## Plasma metabolites detected in healthy adults from a Danish diabetes cohort [1-417 of 835]

Blood plasma was collected in EDTA tubes from healthy control adults, who were studied alongside people with screen-detected type 2 diabetes in the ADDITION-Denmark cohort. Untargeted metabolomics combined reverse-phase and hydrophilic-interaction liquid chromatography with tandem mass spectrometry. The list covers amino acids, lipids, bile acids, steroids and compounds from diet, the gut microbiota and the environment.

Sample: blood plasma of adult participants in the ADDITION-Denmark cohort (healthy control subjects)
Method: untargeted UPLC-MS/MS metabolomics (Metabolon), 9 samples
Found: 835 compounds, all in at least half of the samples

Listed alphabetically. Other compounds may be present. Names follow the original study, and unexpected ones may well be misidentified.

1,2,3-Benzenetriol sulfate
1,3,7-Trimethyluric acid
1,3-Dimethyluric acid
1,5-Anhydroglucitol
1,7-Dimethyluric acid
1-Carboxyethylisoleucine; detected in 8 of 9
1-Carboxyethylleucine
1-Carboxyethylphenylalanine
1-Carboxyethylvaline
1-Methyl-4-imidazoleacetic acid
1-Methyl-5-imidazoleacetic acid
1-Methyladenosine
1-Methylhistidine
1-Methylinosine
1-Methylnicotinamide
1-Methyluric acid
1-Methylxanthine
1-Pyrroline-5-carboxylic acid
1-Ribosylimidazoleacetic acid (tentative)
11beta-Hydroxyandrosterone glucuronide
12,13-DiHOME; detected in 6 of 9
13-HODE or 9-HODE
14-HDoHE or 17-HDoHE
16-Hydroxypalmitic acid
16alpha-Hydroxy-DHEA 3-sulfate
2'-Deoxyuridine; detected in 8 of 9
2'-O-Methylcytidine
2'-O-Methyluridine; detected in 8 of 9
2,3-Dihydroxy-2-methylbutyric acid; detected in 8 of 9
2,3-Dihydroxy-5-methylthio-4-pentenoic acid (tentative)
2,3-Dihydroxybutyric acid
2,3-Dihydroxyisovaleric acid
2,6-Dihydroxybenzoic acid
2-Acetamidophenol sulfate
2-Aminoadipic acid
2-Aminobutyric acid
2-Aminoheptanoic acid
2-Aminooctanoic acid
2-Aminophenol sulfate
2-Furoylglycine; detected in 8 of 9
2-Hydroxy-3-methylvaleric acid
2-Hydroxy-4-(methylthio)butanoic acid
2-Hydroxybutyric acid or 2-Hydroxyisobutyric acid
2-Hydroxydecanoic acid
2-Hydroxyglutaric acid
2-Hydroxyhexanoic acid; detected in 5 of 9
2-Hydroxyisocaproic acid
2-Hydroxyisovaleric acid
2-Hydroxylauric acid
2-Hydroxynervonic acid (tentative)
2-Hydroxyoctanoic acid
2-Hydroxypalmitic acid
2-Hydroxyphenylacetic acid
2-Hydroxysebacic acid
2-Hydroxystearic acid
2-Keto-3-deoxygluconic acid
2-Naphthol sulfate
2-Oxoarginine (tentative)
2-Oxobutyric acid
2-Oxoglutaric acid
2-Oxooctanoic acid
2-Piperidinone
21-Hydroxypregnenolone disulfate
3,4-Dihydroxybutyric acid
3,4-Methyleneheptanoic acid; detected in 6 of 9
3,7-Dimethyluric acid
3-(3-Amino-3-carboxypropyl)uridine (tentative); detected in 7 of 9
3-(3-Hydroxyphenyl)propionic acid
3-(3-Hydroxyphenyl)propionic acid sulfate; detected in 6 of 9
3-(4-Hydroxyphenyl)lactic acid
3-Acetylphenol sulfate; detected in 6 of 9
3-Amino-2-piperidone
3-Aminoisobutyric acid
3-Ethylcatechol sulfate; detected in 7 of 9
3-Hydroxy-2-ethylpropionic acid
3-Hydroxy-3-methylglutaric acid
3-Hydroxyadipic acid (tentative); detected in 8 of 9
3-Hydroxybutyric acid
3-Hydroxybutyrylglycine (tentative)
3-Hydroxydecanoic acid
3-Hydroxydodecanedioic acid (tentative)
3-Hydroxydodecanoic acid
3-Hydroxyhexanoic acid
3-Hydroxyhippuric acid
3-Hydroxyhippuric acid sulfate; detected in 7 of 9
3-Hydroxyindolin-2-one sulfate; detected in 5 of 9
3-Hydroxyisobutyric acid
3-Hydroxyisovaleric acid
3-Hydroxyisovalerylcarnitine
3-Hydroxyoctanoic acid
3-Hydroxyphenylacetylglutamine; detected in 8 of 9
3-Hydroxypyridine sulfate
3-Hydroxysebacic acid; detected in 7 of 9
3-Hydroxystachydrine (tentative); detected in 8 of 9
3-Hydroxystearic acid; detected in 8 of 9
3-Hydroxytetradecanoic acid
3-Indoleglyoxylic acid
3-Methoxycatechol sulfate; detected in 7 of 9
3-Methoxytyrosine
3-Methyl-2-oxobutanoic acid
3-Methyl-2-oxopentanoic acid
3-Methyladipic acid; detected in 8 of 9
3-Methylcatechol sulfate
3-Methylcytidine
3-Methylglutaconic acid
3-Methylglutarylcarnitine
3-Methylhistidine
3-Methylxanthine
3-Phenylpropanoic acid
3-Phosphoglyceric acid
3-Ureidopropionic acid
3beta-Hydroxy-5-cholenoic acid; detected in 8 of 9
3beta-Hydroxy-5-cholestenoic acid
4-Acetamidobutanoic acid
4-Acetylcatechol sulfate
4-Acetylphenol sulfate; detected in 7 of 9
4-Allylcatechol sulfate; detected in 8 of 9
4-Allylphenol sulfate
4-Ethylcatechol sulfate
4-Ethylphenyl sulfate
4-Guanidinobutanoic acid
4-Hydroxy-2-oxoglutaric acid
4-Hydroxychlorothalonil
4-Hydroxycoumarin
4-Hydroxyglutamic acid; detected in 7 of 9
4-Hydroxyhippuric acid
4-Hydroxyphenylacetic acid; detected in 8 of 9
4-Hydroxyphenylacetylglutamine
4-Hydroxyphenylpyruvic acid
4-Methoxyphenol sulfate
4-Methyl-2-oxopentanoic acid
4-Methylbenzenesulfonic acid
4-Methylcatechol sulfate
4-Methylguaiacol sulfate; detected in 8 of 9
4-Methylhexanoylglutamine; detected in 6 of 9
4-Pyridoxic acid
4-Vinylphenol sulfate
5'-Methylthioadenosine
5,6-Dihydrouridine
5-(Galactosylhydroxy)lysine; detected in 5 of 9
5-Acetylamino-6-amino-3-methyluracil
5-Acetylamino-6-formylamino-3-methyluracil
5-Aminovaleric acid betaine
5-Hydroxyhexanoic acid; detected in 6 of 9
5-Hydroxyindole sulfate; detected in 6 of 9
5-Hydroxyindoleacetic acid; detected in 7 of 9
5-Hydroxylysine
5-Methyluridine
5alpha-Androstane-3alpha,17beta-diol disulfate; detected in 8 of 9
5alpha-Androstane-3alpha,17beta-diol monosulfate
5alpha-Androstane-3beta,17alpha-diol disulfate
5alpha-Androstane-3beta,17beta-diol disulfate
5alpha-Androstane-3beta,17beta-diol monosulfate; detected in 8 of 9
5alpha-Pregnane-3beta,20alpha-diol disulfate
5alpha-Pregnane-3beta,20alpha-diol monosulfate
5alpha-Pregnane-3beta,20beta-diol monosulfate
6-Bromotryptophan
6-Hydroxyindole sulfate
6-Oxopiperidine-2-carboxylic acid
7-Methylguanine
7-Methyluric acid
7-Methylxanthine
7alpha-Hydroxy-3-oxo-4-cholestenoic acid
8-Methoxykynurenic acid; detected in 5 of 9
Acetaminophen; detected in 8 of 9
Acetaminophen sulfate; detected in 6 of 9
Acetoacetic acid; detected in 7 of 9
Acisoga
Aconitic acid
Adenine
Adenosine; detected in 5 of 9
ADMA or SDMA
ADP-ribose; detected in 8 of 9
Alanine
Allantoin
alpha-Ketoglutaramate (tentative)
alpha-Tocopherol
AMP
Androstanediol monosulfate; detected in 8 of 9
Androstenediol disulfate
Androstenediol monosulfate
Androsterone glucuronide
Androsterone sulfate
Anthranilic acid; detected in 7 of 9
Arabinose
Arabitol or Xylitol
Arabonic acid or Xylonic acid
Arachidonic acid
Arachidonoylcholine
Arginine
Argininic acid (tentative)
Ascorbic acid 2-sulfate
Ascorbic acid 3-sulfate (tentative)
Asparagine
Aspartic acid
Azelaic acid
Benzoic acid
Benzoylcarnitine (tentative); detected in 6 of 9
beta-Alanine
beta-Citrylglutamic acid
beta-Cryptoxanthin
Betaine
Bilirubin
Bilirubin (tentative)
Biliverdin
Butyric acid; detected in 7 of 9
Butyrylglycine; detected in 6 of 9
C-Glycosyltryptophan
Caffeic acid sulfate; detected in 7 of 9
Caffeine
Campesterol
CAR 10:0
CAR 10:0;OH
CAR 10:1
CAR 11:1
CAR 12:0
CAR 12:1
CAR 14:0
CAR 14:1 (tentative)
CAR 16:0
CAR 16:1 (tentative)
CAR 17:0 (tentative)
CAR 18:0
CAR 18:0;DC (tentative)
CAR 18:1
CAR 18:1;DC (tentative)
CAR 18:1;OH; detected in 8 of 9
CAR 18:2 (tentative)
CAR 18:3 (tentative); detected in 8 of 9
CAR 20:0 (tentative)
CAR 20:1 (tentative)
CAR 20:2 (tentative)
CAR 20:3 (tentative)
CAR 20:4
CAR 22:0 (tentative); detected in 7 of 9
CAR 22:5 (tentative); detected in 7 of 9
CAR 24:0 (tentative)
CAR 24:1 (tentative); detected in 5 of 9
CAR 26:0 (tentative)
CAR 26:1 (tentative)
CAR 2:0
CAR 3:0
CAR 3:0;DC; detected in 7 of 9
CAR 4:0
CAR 4:0;OH
CAR 5:0
CAR 5:0;DC
CAR 6:0
CAR 6:0;DC
CAR 6:0;OH; detected in 8 of 9
CAR 8:0
CAR 9:0
Carboxyethyl-GABA
Carnitine
Carotene diol
Catechol sulfate
Cer 17:1;O2/16:0 (tentative)
Cer 18:0;O2/16:0
Cer 18:0;O2/18:0 (tentative)
Cer 18:1;O2/16:0
Cer 18:1;O2/18:0 (tentative)
Cer 18:2;O2/16:0 (tentative)
Cer 18:2;O2/18:0 (tentative)
Cer 18:2;O2/22:0 (tentative)
Cer 32:1;O2 (tentative)
Cer 35:1;O2 (tentative); detected in 7 of 9
Cer 38:1;O2 (tentative)
Cer 40:2;O2 (tentative)
Cer 42:3;O2 (tentative)
Chenodeoxycholic acid
Cholest-4-en-3-one; detected in 7 of 9
Cholesterol
Cholic acid
Choline
Cinnamoylglycine
cis-Urocanic acid; detected in 8 of 9
Citraconic acid or Glutaconic acid
Citramalic acid
Citric acid
Citrulline
CMPF
CMPF (tentative)
Cortisol
Cortisone
Cortolone glucuronide
Creatine
Creatinine
Cystathionine
Cysteine
Cysteine-glutathione disulfide; detected in 8 of 9
Cysteinesulfinic acid; detected in 7 of 9
Cysteinylglycine
Cysteinylglycine disulfide
Cysteinylglycine disulfide (tentative)
Cystine
Cytidine
Cytosine; detected in 5 of 9
Decadienedioic acid (tentative)
Deoxycarnitine
Deoxycholic acid
Deoxycholic acid glucuronide
Deoxycholic acid sulfate (tentative); detected in 7 of 9
DG 14:0_18:1 or DG 16:0_16:1 (tentative)
DG 14:0_18:2 (tentative); detected in 8 of 9
DG 16:0_18:1 (tentative)
DG 16:0_18:2 (tentative)
DG 16:0_20:4 (tentative)
DG 16:0_22:6 (tentative)
DG 16:1_18:1 (tentative)
DG 16:1_18:2 (tentative)
DG 16:1_20:4 (tentative); detected in 8 of 9
DG 18:0/20:4 (tentative)
DG 18:1_18:1 (tentative)
DG 18:1_18:2
DG 18:1_18:3 (tentative); detected in 8 of 9
DG 18:1_20:4 (tentative)
DG 18:2_18:2 (tentative)
DG 18:2_18:3 (tentative)
DG 18:2_20:4 (tentative)
DG 18:2_22:6 (tentative)
DG 32:1 (tentative); detected in 6 of 9
DG 34:3 (tentative)
DHA
DHEA sulfate
Dihomo-linolenoylcholine; detected in 8 of 9
Dihydrocaffeic acid sulfate; detected in 6 of 9
Dihydroorotic acid; detected in 5 of 9
Dihydrothymine
Dihydrouracil; detected in 6 of 9
Dimethyl sulfone
Dimethylglycine
Docosahexaenoylcholine
Docosanedioic acid
Dodecanedioic acid
Dopamine 3-O-sulfate
Dopamine 4-sulfate; detected in 5 of 9
Ectoine
Eicosanedioic acid
EPA
Epiandrosterone sulfate
Ergothioneine
Erythritol
Erythronic acid (tentative)
Ethyl alpha-glucopyranoside
Ethyl glucuronide; detected in 6 of 9
Ethylmalonic acid
Etiocholanolone glucuronide
Eugenol sulfate; detected in 7 of 9
FA 10:0
FA 10:1
FA 10:1 (tentative)
FA 11:1
FA 12:0
FA 12:1
FA 12:1 (tentative)
FA 12:1;DC (tentative)
FA 12:2 (tentative)
FA 14:1
FA 14:2 (tentative)
FA 15:0
FA 16:1;DC (tentative)
FA 16:2
FA 17:0
FA 17:1
FA 18:3
FA 19:0
FA 19:1
FA 20:0
FA 20:1
FA 20:1;DC (tentative)
FA 20:2
FA 20:3
FA 22:1
FA 22:2
FA 22:3; detected in 8 of 9
FA 22:3 (tentative); detected in 6 of 9
FA 22:4
FA 22:5
FA 24:6; detected in 8 of 9
FA 6:0
FA 7:0; detected in 8 of 9
FA 7:1;DC (tentative)
FA 8:0
FAD; detected in 7 of 9
Formiminoglutamic acid
Fructose
Fructosyllysine
Fumaric acid
Galactonic acid
gamma-CEHC
gamma-Glutamyl-2-aminobutyric acid; detected in 6 of 9
gamma-Glutamyl-epsilon-lysine
gamma-Glutamylalanine; detected in 7 of 9
gamma-Glutamylcitrulline (tentative)
gamma-Glutamylglutamic acid
gamma-Glutamylglutamine
gamma-Glutamylglycine
gamma-Glutamylhistidine
gamma-Glutamylisoleucine (tentative)
gamma-Glutamylleucine
gamma-Glutamyllysine
gamma-Glutamylmethionine
gamma-Glutamylphenylalanine
gamma-Glutamylthreonine
gamma-Glutamyltryptophan
gamma-Glutamyltyrosine
gamma-Glutamylvaline
gamma-Tocopherol or beta-Tocopherol
Gentisic acid
Gluconic acid
Glucose
Glucuronic acid
Glutamic acid
Glutamine
Glutaric acid
Glyceric acid
Glycerol

Besides endogenous metabolites, the plasma contains markers of diet and lifestyle, including caffeine and its breakdown products, ethyl glucuronide from alcohol, and piperine from pepper. It also contains drug metabolites such as acetaminophen sulfate and persistent environmental chemicals such as perfluorooctanesulfonic acid. Many lipid names are marked tentative.